**Rattus norvegicus Dip2b, Disco-interacting protein 2 homolog B [A0A0G2JY22]**

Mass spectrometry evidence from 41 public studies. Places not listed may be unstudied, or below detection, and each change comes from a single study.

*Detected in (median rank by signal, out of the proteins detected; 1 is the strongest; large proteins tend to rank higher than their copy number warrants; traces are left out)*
• oligodendrocyte precursor cells: no. 810 of 3400 (1 study)
• cerebellar white matter: no. 1000 of 4900 (1 study)
• cerebellum molecular layer: no. 1100 of 5100 (1 study)
• trigeminal ganglion: no. 1100 of 4800 (1 study)
• medial prefrontal cortex: no. 1100 of 4500 (1 study)
• frontal cortex: no. 1500 of 5800 (2 studies, 940 to 2200)
• spinal cord: no. 1700 of 6700 (2 studies, 1300 to 2200)
• cortical neurons: no. 1500 of 4700 (1 study)
• heart primordium: no. 1900 of 7200 (1 study)
• medial amygdala: no. 1500 of 4500 (1 study)
• hippocampus: no. 1600 of 4600 (8 studies, middle half 1200 to 2000)
• primitive heart tube: no. 2000 of 7100 (1 study)
• prostate: no. 1500 of 3900 (1 study)
• neocortex: no. 1400 of 3300 (1 study)
• nucleus accumbens: no. 2200 of 5900 (2 studies, 1400 to 2900)
• submandibular gland: no. 2000 of 4700 (1 study)
• cardiomyocytes: no. 2300 of 5500 (1 study)
• brain: no. 2000 of 3600 (4 studies, 1800 to 2200)
• neurointermediate lobe of pituitary: no. 2800 of 7000 (1 study)
• NR8383 cells: no. 2700 of 6000 (1 study)
• glomerulus: no. 2800 of 6200 (1 study)
• heart left ventricle: no. 2100 of 3400 (1 study)
• cerebral cortex: no. 2300 of 3900 (1 study)
• left ventricle: no. 2700 of 5400 (1 study)
• heart: no. 3100 of 6500 (2 studies, 2000 to 4300)
• right ventricle: no. 2800 of 5300 (1 study)
• INS-1E cells: no. 4100 of 10000 (1 study)
• right atrium: no. 3100 of 5700 (1 study)
• left atrium: no. 3200 of 5600 (1 study)
• cultured neuronal cells: no. 3900 of 6300 (1 study)
• kidney: no. 4400 of 7600 (2 studies, 4000 to 4900)
• bone marrow mesenchymal stromal cells: no. 4800 of 7300 (1 study)

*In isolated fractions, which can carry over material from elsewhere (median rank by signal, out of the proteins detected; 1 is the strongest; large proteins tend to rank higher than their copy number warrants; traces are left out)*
• kidney, mitochondria: no. 110 of 810 (1 study)
• frontal cortex, synaptosomes: no. 910 of 6700 (1 study)
• brain, synaptic vesicles: no. 720 of 3200 (1 study)
• L6 myoblasts, membranes: no. 1400 of 6200 (1 study)

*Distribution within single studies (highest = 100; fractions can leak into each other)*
• fractions of INS-1E cells: cytoplasm 100, membranes 64, whole 57, nucleus 32

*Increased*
• right cerebral cortex of adult rats | MCAO with 1 day reperfusion vs sham | 1.6-fold (n=4)
• primary oligodendrocyte precursor cells from neonatal rat cortex, differentiated in culture | 6 days of differentiation vs undifferentiated | 2.1-fold (n=2)

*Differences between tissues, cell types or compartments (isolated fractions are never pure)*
• Rattus norvegicus INS-1E cells | nucleus vs total lysate | 1.9-fold lower (n=3)
• Rattus norvegicus | tubules vs glomeruli, after ex vivo perifusion | 5.9-fold lower (n=3)

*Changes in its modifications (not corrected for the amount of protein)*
• S202 phosphorylation (A0A0G2JY22): differentiated rat L6 myotubes | aripiprazole vs untreated | 3.4-fold higher (n=4)